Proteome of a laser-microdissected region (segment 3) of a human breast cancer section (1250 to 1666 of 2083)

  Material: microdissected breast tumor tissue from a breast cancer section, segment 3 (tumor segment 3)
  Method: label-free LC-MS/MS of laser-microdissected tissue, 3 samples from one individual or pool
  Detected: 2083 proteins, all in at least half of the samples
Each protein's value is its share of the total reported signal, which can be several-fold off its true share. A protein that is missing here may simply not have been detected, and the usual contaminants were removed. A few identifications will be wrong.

1250. RNPS1 (RNA-binding protein with serine-rich domain 1)	46 ppm
1251. NIPSNAP3A (Protein NipSnap homolog 3A)	46 ppm
1252. LYPLA1 (Acyl-protein thioesterase 1)	46 ppm
1253. PSMD8 (26S proteasome non-ATPase regulatory subunit 8)	46 ppm
1254. HUWE1 (E3 ubiquitin-protein ligase HUWE1)	46 ppm
1255. TST (Thiosulfate sulfurtransferase)	46 ppm
1256. COL4A2 (Collagen alpha-2(IV) chain)	46 ppm
1257. ASPH (Aspartyl/asparaginyl beta-hydroxylase)	46 ppm
1258. DHRS7 (Dehydrogenase/reductase SDR family member 7)	46 ppm
1259. RPL24 (Large ribosomal subunit protein eL24)	45 ppm
1260. PCM1 (Pericentriolar material 1 protein)	45 ppm, found in 2 of 3
1261. TMOD3 (Tropomodulin-3)	45 ppm
1262. ATP6V1G1 (V-type proton ATPase subunit G 1)	45 ppm
1263. SARNP (SAP domain-containing ribonucleoprotein)	45 ppm
1264. NDUFA13 (NADH dehydrogenase [ubiquinone] 1 alpha subcomplex subunit 13)	45 ppm
1265. BCLAF1 (Bcl-2-associated transcription factor 1)	45 ppm
1266. UQCRFS1/UQCRFS1P1 (Cytochrome b-c1 complex subunit Rieske, mitochondrial)	45 ppm
1267. ADD1 (Alpha-adducin)	45 ppm
1268. LEMD2 (LEM domain-containing protein 2)	44 ppm
1269. PARP9 (Protein mono-ADP-ribosyltransferase PARP9)	44 ppm
1270. GET3 (ATPase GET3)	44 ppm
1271. SRPX (Sushi repeat-containing protein SRPX)	44 ppm
1272. RER1 (Protein RER1)	44 ppm
1273. GART (Trifunctional purine biosynthetic protein adenosine-3)	44 ppm
1274. SPR (Sepiapterin reductase)	44 ppm
1275. GLIPR2 (Golgi-associated plant pathogenesis-related protein 1)	44 ppm
1276. SCCPDH (Saccharopine dehydrogenase-like oxidoreductase)	44 ppm
1277. COPS4 (COP9 signalosome complex subunit 4)	44 ppm
1278. IGKV3-15/IGKV3D-15/IGKV3-7/… (Immunoglobulin kappa variable 3-15)	43 ppm
1279. P4HA1 (Prolyl 4-hydroxylase subunit alpha-1)	43 ppm
1280. EIF1AX/EIF1AY (Eukaryotic translation initiation factor 1A, X-chromosomal)	43 ppm
1281. CTPS2 (CTP synthase 2)	43 ppm
1282. SMC1A (Structural maintenance of chromosomes protein 1A)	43 ppm
1283. DNM1L (Dynamin-1-like protein)	43 ppm
1284. TNN (Tenascin-N)	43 ppm, found in 2 of 3
1285. AP2S1 (AP-2 complex subunit sigma)	43 ppm
1286. IPO7 (Importin-7)	43 ppm
1287. TSN (Translin)	43 ppm
1288. NSUN2 (RNA cytosine C(5)-methyltransferase NSUN2)	43 ppm
1289. CTSA (Lysosomal protective protein)	43 ppm
1290. PKP1 (Plakophilin-1)	43 ppm
1291. TSNAX (Translin-associated protein X)	43 ppm
1292. NDUFAB1 (Acyl carrier protein, mitochondrial)	43 ppm
1293. MTCH2 (Mitochondrial carrier homolog 2)	43 ppm
1294. AIP (AH receptor-interacting protein)	42 ppm
1295. PSMF1 (Proteasome inhibitor PI31 subunit)	42 ppm
1296. ATP6V1H (V-type proton ATPase subunit H)	42 ppm
1297. FKBP2 (Peptidyl-prolyl cis-trans isomerase FKBP2)	42 ppm
1298. S100A16 (Protein S100-A16)	42 ppm
1299. RMDN3 (Regulator of microtubule dynamics protein 3)	42 ppm
1300. USP14 (Ubiquitin carboxyl-terminal hydrolase 14)	42 ppm
1301. LOX (Protein-lysine 6-oxidase)	42 ppm, found in 2 of 3
1302. AK1 (Adenylate kinase isoenzyme 1)	42 ppm
1303. SH3GLB2 (Endophilin-B2)	42 ppm
1304. SRRM2 (Serine/arginine repetitive matrix protein 2)	42 ppm
1305. HGS (Hepatocyte growth factor-regulated tyrosine kinase substrate)	42 ppm
1306. GNAS (Guanine nucleotide-binding protein G(s) subunit alpha isoforms short)	42 ppm
1307. FAF2 (FAS-associated factor 2)	42 ppm
1308. BROX (BRO1 domain-containing protein BROX)	41 ppm
1309. ARHGEF1 (Rho guanine nucleotide exchange factor 1)	41 ppm
1310. ABRACL (Costars family protein ABRACL)	41 ppm, found in 2 of 3
1311. TXNRD1 (Thioredoxin reductase 1, cytoplasmic)	41 ppm
1312. FHL2 (Four and a half LIM domains protein 2)	41 ppm, found in 2 of 3
1313. GGT5 (Glutathione hydrolase 5 proenzyme)	41 ppm
1314. TMT1A (Thiol S-methyltransferase TMT1A)	41 ppm
1315. ABCE1 (ATP-binding cassette sub-family E member 1)	41 ppm
1316. HSDL2 (Hydroxysteroid dehydrogenase-like protein 2)	41 ppm
1317. MAVS (Mitochondrial antiviral-signaling protein)	41 ppm
1318. PRKCD (Protein kinase C delta type)	41 ppm
1319. ARPC5L (Actin-related protein 2/3 complex subunit 5-like protein)	41 ppm
1320. PDXK (Pyridoxal kinase)	41 ppm
1321. IFI44 (Interferon-induced protein 44)	40 ppm
1322. ERLIN2 (Erlin-2)	40 ppm
1323. ADPRS (ADP-ribosylhydrolase ARH3)	40 ppm
1324. PFDN6 (Prefoldin subunit 6)	40 ppm
1325. MAGOHB/MAGOH (Protein mago nashi homolog 2)	40 ppm
1326. PSMD7 (26S proteasome non-ATPase regulatory subunit 7)	40 ppm
1327. RPS29 (Small ribosomal subunit protein uS14)	40 ppm
1328. STT3A (Dolichyl-diphosphooligosaccharide--protein glycosyltransferase subunit STT3A)	40 ppm
1329. HDAC2 (Histone deacetylase 2)	40 ppm
1330. ACAT2 (Acetyl-CoA acetyltransferase, cytosolic)	40 ppm
1331. UCHL3 (Ubiquitin carboxyl-terminal hydrolase isozyme L3)	40 ppm
1332. ISLR (Immunoglobulin superfamily containing leucine-rich repeat protein)	40 ppm
1333. HPRT1 (Hypoxanthine-guanine phosphoribosyltransferase)	40 ppm
1334. MYH11 (Myosin-11)	40 ppm, found in 2 of 3
1335. GLRX3 (Glutaredoxin-3)	40 ppm
1336. SYAP1 (Synapse-associated protein 1)	40 ppm
1337. NDUFA9 (NADH dehydrogenase [ubiquinone] 1 alpha subcomplex subunit 9, mitochondrial)	39 ppm
1338. VTA1 (Vacuolar protein sorting-associated protein VTA1 homolog)	39 ppm
1339. BTF3 (Transcription factor BTF3)	39 ppm
1340. MAGED2 (Melanoma-associated antigen D2)	39 ppm, found in 2 of 3
1341. CA12 (Carbonic anhydrase 12)	39 ppm, found in 2 of 3
1342. PABPN1/BCL2L2 (Polyadenylate-binding protein 2)	39 ppm
1343. LAMC1 (Laminin subunit gamma-1)	39 ppm
1344. SNX9 (Sorting nexin-9)	39 ppm
1345. AK4 (Adenylate kinase 4, mitochondrial)	39 ppm
1346. NDUFS3 (NADH dehydrogenase [ubiquinone] iron-sulfur protein 3, mitochondrial)	39 ppm
1347. APPL1 (DCC-interacting protein 13-alpha)	39 ppm
1348. SAR1A (Small COPII coat GTPase SAR1A)	39 ppm
1349. RAC2 (Ras-related C3 botulinum toxin substrate 2)	39 ppm
1350. COPS6 (COP9 signalosome complex subunit 6)	38 ppm
1351. ABI1 (Abl interactor 1)	38 ppm
1352. FERMT2 (Fermitin family homolog 2)	38 ppm
1353. EEA1 (Early endosome antigen 1)	38 ppm
1354. GOLM1 (Golgi membrane protein 1)	38 ppm
1355. STK4 (Serine/threonine-protein kinase 4)	38 ppm
1356. PLBD1 (Phospholipase B-like 1)	38 ppm
1357. ALDH18A1 (Delta-1-pyrroline-5-carboxylate synthase)	38 ppm
1358. CD163 (Scavenger receptor cysteine-rich type 1 protein M130)	38 ppm, found in 2 of 3
1359. C6 (Complement component C6)	38 ppm
1360. TFG (Protein TFG)	38 ppm
1361. LRRC47 (Leucine-rich repeat-containing protein 47)	38 ppm
1362. LRRC15 (Leucine-rich repeat-containing protein 15)	38 ppm
1363. EFEMP2 (EGF-containing fibulin-like extracellular matrix protein 2)	38 ppm, found in 2 of 3
1364. RPA3 (Replication protein A 14 kDa subunit)	38 ppm
1365. SWAP70 (Switch-associated protein 70)	37 ppm
1366. EIF5 (Eukaryotic translation initiation factor 5)	37 ppm
1367. PGRMC1 (Membrane-associated progesterone receptor component 1)	37 ppm
1368. ACBD3 (Golgi resident protein GCP60)	37 ppm, found in 2 of 3
1369. SEPTIN6 (Septin-6)	37 ppm
1370. MECP2 (Methyl-CpG-binding protein 2)	37 ppm
1371. ADRM1 (Proteasomal ubiquitin receptor ADRM1)	37 ppm
1372. IPO5 (Importin-5)	37 ppm
1373. RAP1GDS1 (Rap1 GTPase-GDP dissociation stimulator 1)	37 ppm
1374. SRP54 (Signal recognition particle subunit SRP54)	37 ppm
1375. SEC24D (Protein transport protein Sec24D)	36 ppm
1376. SLC25A1 (Tricarboxylate transport protein, mitochondrial)	36 ppm
1377. SH3GLB1 (Endophilin-B1)	36 ppm
1378. RPRD1B (Regulation of nuclear pre-mRNA domain-containing protein 1B)	36 ppm
1379. IQGAP2 (Ras GTPase-activating-like protein IQGAP2)	36 ppm
1380. ACOT13 (Acyl-coenzyme A thioesterase 13)	36 ppm
1381. SRPRB (Signal recognition particle receptor subunit beta)	36 ppm
1382. SMC3 (Structural maintenance of chromosomes protein 3)	36 ppm
1383. TARDBP (TAR DNA-binding protein 43)	36 ppm
1384. CYBB (NADPH oxidase 2)	36 ppm
1385. NIT1 (Deaminated glutathione amidase)	36 ppm
1386. MYG1 (MYG1 exonuclease)	36 ppm
1387. CSNK2A1/CSNK2A3 (Casein kinase II subunit alpha)	36 ppm
1388. OAT (Ornithine aminotransferase, mitochondrial)	36 ppm, found in 2 of 3
1389. CD276 (CD276 antigen)	36 ppm
1390. CCDC47 (PAT complex subunit CCDC47)	36 ppm
1391. CYCS (Cytochrome c)	36 ppm
1392. CASP1 (Caspase-1)	35 ppm
1393. PNN (Pinin)	35 ppm
1394. RBM12 (RNA-binding protein 12)	35 ppm
1395. OLFML1 (Olfactomedin-like protein 1)	35 ppm
1396. LIMS1/LIMS2 (LIM and senescent cell antigen-like-containing domain protein 1)	35 ppm
1397. PRCP (Lysosomal Pro-X carboxypeptidase)	35 ppm
1398. TM9SF3 (Transmembrane 9 superfamily member 3)	35 ppm, found in 2 of 3
1399. VAMP3 (Vesicle-associated membrane protein 3)	35 ppm
1400. ACAA1 (3-ketoacyl-CoA thiolase, peroxisomal)	35 ppm
1401. PURA (Transcriptional activator protein Pur-alpha)	35 ppm
1402. FAM114A1 (Protein NOXP20)	35 ppm
1403. SRRT (Serrate RNA effector molecule homolog)	35 ppm
1404. GNB4 (Guanine nucleotide-binding protein subunit beta-4)	35 ppm
1405. TOR1B (Torsin-1B)	34 ppm
1406. LAMB1 (Laminin subunit beta-1)	34 ppm
1407. M6PR (Cation-dependent mannose-6-phosphate receptor)	34 ppm
1408. RANBP1 (Ran-specific GTPase-activating protein)	34 ppm
1409. ZC3HAV1 (Zinc finger CCCH-type antiviral protein 1)	34 ppm
1410. KHDRBS1 (KH domain-containing, RNA-binding, signal transduction-associated protein 1)	34 ppm
1411. ALDH6A1 (Methylmalonate-semialdehyde/malonate-semialdehyde dehydrogenase [acylating], mitochondrial)	34 ppm
1412. NDUFB7 (NADH dehydrogenase [ubiquinone] 1 beta subcomplex subunit 7)	34 ppm
1413. TES (Testin)	34 ppm
1414. PLOD1 (Procollagen-lysine,2-oxoglutarate 5-dioxygenase 1)	34 ppm
1415. CTHRC1 (Collagen triple helix repeat-containing protein 1)	34 ppm
1416. SEPHS1 (Selenide, water dikinase 1)	34 ppm
1417. MCTS1 (Malignant T-cell-amplified sequence 1)	34 ppm
1418. IGHV3-7/IGHV3-48/IGHV3-11/… (Immunoglobulin heavy variable 3-7)	34 ppm, found in 2 of 3
1419. ATP6V0D1 (V-type proton ATPase subunit d 1)	33 ppm
1420. EIF3H (Eukaryotic translation initiation factor 3 subunit H)	33 ppm
1421. ECI2 (Enoyl-CoA delta isomerase 2)	33 ppm
1422. SERPIND1 (Heparin cofactor 2)	33 ppm
1423. PAXX (Protein PAXX)	33 ppm
1424. PRKRA (Interferon-inducible double-stranded RNA-dependent protein kinase activator A)	33 ppm
1425. DHRS4 (Dehydrogenase/reductase SDR family member 4)	33 ppm
1426. STOML2 (Stomatin-like protein 2, mitochondrial)	33 ppm
1427. PAFAH1B2 (Platelet-activating factor acetylhydrolase IB subunit alpha2)	33 ppm
1428. ERO1A (ERO1-like protein alpha)	33 ppm
1429. ARHGAP25 (Rho GTPase-activating protein 25)	33 ppm, found in 2 of 3
1430. SLC3A2 (Amino acid transporter heavy chain SLC3A2)	33 ppm
1431. TBCA (Tubulin-specific chaperone A)	33 ppm, found in 2 of 3
1432. NUP210 (Nuclear pore membrane glycoprotein 210)	33 ppm
1433. SNRPD1 (Small nuclear ribonucleoprotein Sm D1)	33 ppm
1434. DDX46 (Probable ATP-dependent RNA helicase DDX46)	33 ppm
1435. RTN3 (Reticulon-3)	33 ppm
1436. NCCRP1 (F-box only protein 50)	33 ppm, found in 2 of 3
1437. NDUFV1 (NADH dehydrogenase [ubiquinone] flavoprotein 1, mitochondrial)	33 ppm
1438. LAMP2 (Lysosome-associated membrane glycoprotein 2)	33 ppm
1439. ARPC1A (Actin-related protein 2/3 complex subunit 1A)	33 ppm
1440. EIF3J (Eukaryotic translation initiation factor 3 subunit J)	32 ppm
1441. GCN1 (Stalled ribosome sensor GCN1)	32 ppm
1442. PRKACA/PRKACB (cAMP-dependent protein kinase catalytic subunit alpha)	32 ppm
1443. AFM (Afamin)	32 ppm
1444. EIF4G2 (Eukaryotic translation initiation factor 4 gamma 2)	32 ppm
1445. C2 (Complement C2)	32 ppm
1446. SNX27 (Sorting nexin-27)	32 ppm
1447. TRMT112 (Multifunctional methyltransferase subunit TRM112-like protein)	32 ppm
1448. CNN1 (Calponin-1)	32 ppm, found in 2 of 3
1449. SAE1 (SUMO-activating enzyme subunit 1)	32 ppm
1450. NCLN (BOS complex subunit NCLN)	32 ppm
1451. RCN2 (Reticulocalbin-2)	32 ppm
1452. KLK5 (Kallikrein-5)	32 ppm, found in 2 of 3
1453. LYPLAL1 (Lysophospholipase-like protein 1)	31 ppm
1454. NIT2 (Omega-amidase NIT2)	31 ppm
1455. PPCS (Phosphopantothenate--cysteine ligase)	31 ppm
1456. SRSF10 (Serine/arginine-rich splicing factor 10)	31 ppm
1457. DERA (Deoxyribose-phosphate aldolase)	31 ppm
1458. SERPINF2 (Alpha-2-antiplasmin)	31 ppm
1459. PCBD1 (Pterin-4-alpha-carbinolamine dehydratase)	31 ppm, found in 2 of 3
1460. RBM8A (RNA-binding protein 8A)	31 ppm
1461. ACTL6A (Actin-like protein 6A)	31 ppm
1462. PLPBP (Pyridoxal phosphate homeostasis protein)	31 ppm
1463. SF3A3 (Splicing factor 3A subunit 3)	31 ppm
1464. XRN2 (5'-3' exoribonuclease 2)	31 ppm, found in 2 of 3
1465. NOMO2/NOMO1/NOMO3 (BOS complex subunit NOMO2)	30 ppm
1466. TUT4 (Terminal uridylyltransferase 4)	30 ppm, found in 2 of 3
1467. SUPT16H (FACT complex subunit SPT16)	30 ppm
1468. IFIT5 (Interferon-induced protein with tetratricopeptide repeats 5)	30 ppm
1469. FLOT1 (Flotillin-1)	30 ppm
1470. PMVK (Phosphomevalonate kinase)	30 ppm
1471. DBN1 (Drebrin)	30 ppm
1472. TSFM (Elongation factor Ts, mitochondrial)	30 ppm
1473. CDK5RAP3 (CDK5 regulatory subunit-associated protein 3)	30 ppm
1474. ABHD11 (sn-1-specific diacylglycerol lipase ABHD11)	30 ppm
1475. ACO1 (Cytoplasmic aconitate hydratase)	30 ppm
1476. CMAS (N-acylneuraminate cytidylyltransferase)	30 ppm
1477. COX6C (Cytochrome c oxidase subunit 6C)	30 ppm
1478. GGH (Gamma-glutamyl hydrolase)	29 ppm
1479. CSNK2B (Casein kinase II subunit beta)	29 ppm
1480. GMPPB (Mannose-1-phosphate guanylyltransferase catalytic subunit beta)	29 ppm
1481. CISD1 (CDGSH iron-sulfur domain-containing protein 1)	29 ppm
1482. TBL2 (Transducin beta-like protein 2)	29 ppm
1483. CHORDC1 (Cysteine and histidine-rich domain-containing protein 1)	29 ppm
1484. ADSL (Adenylosuccinate lyase)	29 ppm
1485. SACM1L (Phosphatidylinositol-3-phosphatase SAC1)	29 ppm
1486. SUMF2 (Inactive C-alpha-formylglycine-generating enzyme 2)	29 ppm
1487. HMOX2 (Heme oxygenase 2)	29 ppm
1488. HM13 (Signal peptide peptidase)	29 ppm, found in 2 of 3
1489. MARS1 (Methionine--tRNA ligase, cytoplasmic)	29 ppm
1490. DLAT (Dihydrolipoyllysine-residue acetyltransferase component of pyruvate dehydrogenase complex, mitochondrial)	29 ppm
1491. GPRC5A (Retinoic acid-induced protein 3)	29 ppm, found in 2 of 3
1492. AP1M2 (AP-1 complex subunit mu-2)	29 ppm
1493. F12 (Coagulation factor XII)	29 ppm
1494. ORM2 (Alpha-1-acid glycoprotein 2)	29 ppm, found in 2 of 3
1495. TOR1AIP1 (Torsin-1A-interacting protein 1)	29 ppm
1496. THRAP3 (Thyroid hormone receptor-associated protein 3)	29 ppm
1497. KPNA4 (Importin subunit alpha-3)	29 ppm
1498. INPP4B (Inositol polyphosphate 4-phosphatase type II)	29 ppm, found in 2 of 3
1499. TSG101 (Tumor susceptibility gene 101 protein)	28 ppm
1500. PFDN1 (Prefoldin subunit 1)	28 ppm
1501. GMPS (GMP synthase [glutamine-hydrolyzing])	28 ppm
1502. GMFB (Glia maturation factor beta)	28 ppm
1503. SCAMP3 (Secretory carrier-associated membrane protein 3)	28 ppm
1504. TOMM70 (Mitochondrial import receptor subunit TOM70)	28 ppm
1505. HSD17B12 (Very-long-chain 3-oxoacyl-CoA reductase)	28 ppm
1506. MZB1 (Marginal zone B- and B1-cell-specific protein)	28 ppm
1507. TOLLIP (Toll-interacting protein)	28 ppm
1508. PDLIM4 (PDZ and LIM domain protein 4)	28 ppm, found in 2 of 3
1509. IKBIP (Inhibitor of nuclear factor kappa-B kinase-interacting protein)	28 ppm
1510. LACTB (Serine beta-lactamase-like protein LACTB, mitochondrial)	28 ppm
1511. RANGAP1 (Ran GTPase-activating protein 1)	28 ppm
1512. TCEA1 (Transcription elongation factor A protein 1)	28 ppm
1513. VBP1 (Prefoldin subunit 3)	28 ppm
1514. PICALM (Phosphatidylinositol-binding clathrin assembly protein)	28 ppm
1515. PRMT5 (Protein arginine N-methyltransferase 5)	28 ppm
1516. ALCAM (CD166 antigen)	28 ppm
1517. COPS2 (COP9 signalosome complex subunit 2)	28 ppm
1518. NDUFA10 (NADH dehydrogenase [ubiquinone] 1 alpha subcomplex subunit 10, mitochondrial)	28 ppm
1519. ECPAS (Proteasome adapter and scaffold protein ECM29)	28 ppm
1520. NDUFS8 (NADH dehydrogenase [ubiquinone] iron-sulfur protein 8, mitochondrial)	28 ppm
1521. DDX19B/DDX19A (ATP-dependent RNA helicase DDX19B)	28 ppm
1522. CPT1A (Carnitine O-palmitoyltransferase 1, liver isoform)	27 ppm
1523. SERPINA6 (Corticosteroid-binding globulin)	27 ppm, found in 2 of 3
1524. ALOX5AP (Arachidonate 5-lipoxygenase-activating protein)	27 ppm
1525. AIMP1 (Aminoacyl tRNA synthase complex-interacting multifunctional protein 1)	27 ppm
1526. SP100/SP140L (Nuclear autoantigen Sp-100)	27 ppm
1527. DLST (Dihydrolipoyllysine-residue succinyltransferase component of 2-oxoglutarate dehydrogenase complex, mitochondrial)	27 ppm
1528. IST1 (IST1 homolog)	27 ppm
1529. SAMM50 (Sorting and assembly machinery component 50 homolog)	27 ppm
1530. SLC25A22 (Mitochondrial glutamate carrier 1)	27 ppm
1531. BZW1 (eIF5-mimic protein 2)	27 ppm
1532. IDE (Insulin-degrading enzyme)	27 ppm
1533. FAM3C (Protein FAM3C)	27 ppm
1534. RAB21 (Ras-related protein Rab-21)	27 ppm
1535. ASL (Argininosuccinate lyase)	27 ppm, found in 2 of 3
1536. PEX11B (Peroxisomal membrane protein 11B)	27 ppm, found in 2 of 3
1537. CD55 (Complement decay-accelerating factor)	27 ppm, found in 2 of 3
1538. MOGS (Mannosyl-oligosaccharide glucosidase)	27 ppm
1539. UFM1 (Ubiquitin-fold modifier 1)	27 ppm, found in 2 of 3
1540. COPS3 (COP9 signalosome complex subunit 3)	27 ppm
1541. LYPLA2 (Acyl-protein thioesterase 2)	27 ppm
1542. MICAL1 ([F-actin]-monooxygenase MICAL1)	27 ppm
1543. NENF (Neudesin)	26 ppm
1544. SNX3 (Sorting nexin-3)	26 ppm, found in 2 of 3
1545. SEL1L (Protein sel-1 homolog 1)	26 ppm
1546. CAD (Multifunctional protein CAD)	26 ppm
1547. NAE1 (NEDD8-activating enzyme E1 regulatory subunit)	26 ppm
1548. SFRP2 (Secreted frizzled-related protein 2)	26 ppm
1549. NIBAN1 (Protein Niban 1)	26 ppm
1550. COL18A1 (Collagen alpha-1(XVIII) chain)	26 ppm
1551. AP3B1 (AP-3 complex subunit beta-1)	26 ppm
1552. PLAA (Phospholipase A-2-activating protein)	26 ppm
1553. DUSP3 (Dual specificity protein phosphatase 3)	26 ppm
1554. CST3 (Cystatin-C)	26 ppm
1555. UNC45A (Protein unc-45 homolog A)	26 ppm
1556. EIF3K (Eukaryotic translation initiation factor 3 subunit K)	26 ppm, found in 2 of 3
1557. PAFAH1B3 (Platelet-activating factor acetylhydrolase IB subunit alpha1)	26 ppm
1558. NFKB2 (Nuclear factor NF-kappa-B p100 subunit)	26 ppm
1559. PCYT1A/PCYT1B (Choline-phosphate cytidylyltransferase A)	26 ppm
1560. PPP6R1 (Serine/threonine-protein phosphatase 6 regulatory subunit 1)	26 ppm
1561. OCIAD2 (OCIA domain-containing protein 2)	25 ppm
1562. ACSL1 (Long-chain-fatty-acid--CoA ligase 1)	25 ppm
1563. SH3KBP1 (SH3 domain-containing kinase-binding protein 1)	25 ppm
1564. DDRGK1 (DDRGK domain-containing protein 1)	25 ppm
1565. NUCKS1 (Nuclear ubiquitous casein and cyclin-dependent kinase substrate 1)	25 ppm, found in 2 of 3
1566. IGHG4 (Immunoglobulin heavy constant gamma 4)	25 ppm
1567. NIPSNAP2 (Protein NipSnap homolog 2)	25 ppm
1568. GSTM1/GSTM4/GSTM2/… (Glutathione S-transferase Mu 1)	25 ppm
1569. OXCT1 (Succinyl-CoA:3-ketoacid coenzyme A transferase 1, mitochondrial)	25 ppm
1570. UBA3 (NEDD8-activating enzyme E1 catalytic subunit)	25 ppm
1571. SMARCC2 (SWI/SNF complex subunit SMARCC2)	25 ppm
1572. XPO7 (Exportin-7)	25 ppm
1573. RUFY1 (RUN and FYVE domain-containing protein 1)	25 ppm
1574. CHD4/CHD5 (Chromodomain-helicase-DNA-binding protein 4)	25 ppm
1575. SNRPG/SNRPGP15 (Small nuclear ribonucleoprotein G)	25 ppm
1576. C8B (Complement component C8 beta chain)	25 ppm
1577. ACIN1 (Apoptotic chromatin condensation inducer in the nucleus)	25 ppm
1578. ICAM1 (Intercellular adhesion molecule 1)	25 ppm
1579. LAMA5 (Laminin subunit alpha-5)	25 ppm, found in 2 of 3
1580. GPS1 (COP9 signalosome complex subunit 1)	25 ppm
1581. LTBP2 (Latent-transforming growth factor beta-binding protein 2)	25 ppm
1582. BAG3 (BAG family molecular chaperone regulator 3)	25 ppm, found in 2 of 3
1583. GOLGB1 (Golgin subfamily B member 1)	25 ppm
1584. THOP1 (Thimet oligopeptidase)	25 ppm
1585. CTBP1 (C-terminal-binding protein 1)	25 ppm
1586. GTF2I (General transcription factor II-I)	25 ppm
1587. PPM1G (Protein phosphatase 1G)	25 ppm
1588. SDHB (Succinate dehydrogenase [ubiquinone] iron-sulfur subunit, mitochondrial)	25 ppm
1589. PTGR1 (Prostaglandin reductase 1)	24 ppm
1590. SRSF6 (Serine/arginine-rich splicing factor 6)	24 ppm
1591. FUBP3 (Far upstream element-binding protein 3)	24 ppm
1592. NT5E (5'-nucleotidase)	24 ppm, found in 2 of 3
1593. BAG6 (Large proline-rich protein BAG6)	24 ppm
1594. CDV3 (Protein CDV3 homolog)	24 ppm
1595. HCFC1 (Host cell factor 1)	24 ppm
1596. PFDN4 (Prefoldin subunit 4)	24 ppm
1597. CD47 (Leukocyte surface antigen CD47)	24 ppm
1598. ARFIP2 (Arfaptin-2)	24 ppm
1599. RBM4/RBM4B (RNA-binding protein 4)	24 ppm
1600. SAA4 (Serum amyloid A-4 protein)	24 ppm
1601. OGFR (Opioid growth factor receptor)	24 ppm
1602. UBAP2L (Ubiquitin-associated protein 2-like)	24 ppm, found in 2 of 3
1603. GDAP1 (Ganglioside-induced differentiation-associated protein 1)	24 ppm, found in 2 of 3
1604. SBDS (Ribosome maturation protein SBDS)	23 ppm
1605. GLB1 (Beta-galactosidase)	23 ppm
1606. NDUFB10 (NADH dehydrogenase [ubiquinone] 1 beta subcomplex subunit 10)	23 ppm
1607. PON2 (Serum paraoxonase/arylesterase 2)	23 ppm
1608. PTK7 (Inactive tyrosine-protein kinase 7)	23 ppm
1609. PSMD10 (26S proteasome non-ATPase regulatory subunit 10)	23 ppm
1610. IGHV5-51/IGHV5-10-1 (Immunoglobulin heavy variable 5-51)	23 ppm, found in 2 of 3
1611. TM9SF4 (Transmembrane 9 superfamily member 4)	23 ppm, found in 2 of 3
1612. HIBCH (3-hydroxyisobutyryl-CoA hydrolase, mitochondrial)	23 ppm
1613. THBS3 (Thrombospondin-3)	23 ppm
1614. COX6B1 (Cytochrome c oxidase subunit 6B1)	23 ppm
1615. MLPH (Melanophilin)	23 ppm, found in 2 of 3
1616. MBOAT7 (Membrane-bound acylglycerophosphatidylinositol O-acyltransferase MBOAT7)	23 ppm
1617. ZNF207 (BUB3-interacting and GLEBS motif-containing protein ZNF207)	23 ppm
1618. BCAT2 (Branched-chain-amino-acid aminotransferase, mitochondrial)	23 ppm
1619. SGTA (Small glutamine-rich tetratricopeptide repeat-containing protein alpha)	23 ppm
1620. STK24 (Serine/threonine-protein kinase 24)	23 ppm
1621. DENR (Density-regulated protein)	23 ppm
1622. SERPINA4 (Kallistatin)	23 ppm
1623. LARP1 (La-related protein 1)	23 ppm
1624. PMM2 (Phosphomannomutase 2)	23 ppm
1625. GPHN (Gephyrin)	22 ppm, found in 2 of 3
1626. PSPC1 (Paraspeckle component 1)	22 ppm
1627. UQCRB (Cytochrome b-c1 complex subunit 7)	22 ppm
1628. RAP2B (Ras-related protein Rap-2b)	22 ppm
1629. IGHV3-74/IGHV3-53/IGHV3-66/… (Immunoglobulin heavy variable 3-74)	22 ppm, found in 2 of 3
1630. EFHD1 (EF-hand domain-containing protein D1)	22 ppm, found in 2 of 3
1631. MOB1A/MOB1B (MOB kinase activator 1A)	22 ppm
1632. TOM1 (Target of Myb1 membrane trafficking protein)	22 ppm
1633. MYO18A (Unconventional myosin-XVIIIa)	22 ppm
1634. SFRP4 (Secreted frizzled-related protein 4)	22 ppm, found in 2 of 3
1635. FNTA (Protein farnesyltransferase/geranylgeranyltransferase type-1 subunit alpha)	22 ppm, found in 2 of 3
1636. PPME1 (Protein phosphatase methylesterase 1)	22 ppm
1637. RPS28 (Small ribosomal subunit protein eS28)	22 ppm, found in 2 of 3
1638. DIABLO (Diablo IAP-binding mitochondrial protein)	22 ppm
1639. BID (BH3-interacting domain death agonist)	22 ppm, found in 2 of 3
1640. RBM25 (RNA-binding protein 25)	22 ppm
1641. CUL3 (Cullin-3)	22 ppm
1642. FHL1 (Four and a half LIM domains protein 1)	22 ppm, found in 2 of 3
1643. PSME3 (Proteasome activator complex subunit 3)	22 ppm
1644. RALB (Ras-related protein Ral-B)	22 ppm
1645. NDUFB9 (NADH dehydrogenase [ubiquinone] 1 beta subcomplex subunit 9)	22 ppm
1646. NEK9 (Serine/threonine-protein kinase Nek9)	22 ppm
1647. HDHD3 (Haloacid dehalogenase-like hydrolase domain-containing protein 3)	22 ppm
1648. MRPL12 (Large ribosomal subunit protein bL12m)	22 ppm
1649. DYNC1LI2 (Cytoplasmic dynein 1 light intermediate chain 2)	21 ppm
1650. LGALS7 (Galectin-7)	21 ppm
1651. ACOT9 (Acyl-coenzyme A thioesterase 9, mitochondrial)	21 ppm
1652. SURF4 (Surfeit locus protein 4)	21 ppm
1653. UBA5 (Ubiquitin-like modifier-activating enzyme 5)	21 ppm
1654. TFRC (Transferrin receptor protein 1)	21 ppm
1655. SEC16A (Protein transport protein Sec16A)	21 ppm
1656. ALDH3A2 (Aldehyde dehydrogenase family 3 member A2)	21 ppm
1657. CBR3 (Carbonyl reductase [NADPH] 3)	21 ppm
1658. OPA1 (Dynamin-like GTPase OPA1, mitochondrial)	21 ppm
1659. CSRP2 (Cysteine and glycine-rich protein 2)	21 ppm, found in 2 of 3
1660. GPX8 (Probable glutathione peroxidase 8)	21 ppm, found in 2 of 3
1661. EPS15L1 (Epidermal growth factor receptor substrate 15-like 1)	21 ppm, found in 2 of 3
1662. MRE11 (Double-strand break repair protein MRE11)	21 ppm
1663. CFI (Complement factor I)	21 ppm, found in 2 of 3
1664. COLGALT1 (Procollagen galactosyltransferase 1)	21 ppm
1665. PPP5C (Serine/threonine-protein phosphatase 5)	21 ppm
1666. FIS1 (Mitochondrial fission 1 protein)	21 ppm, found in 2 of 3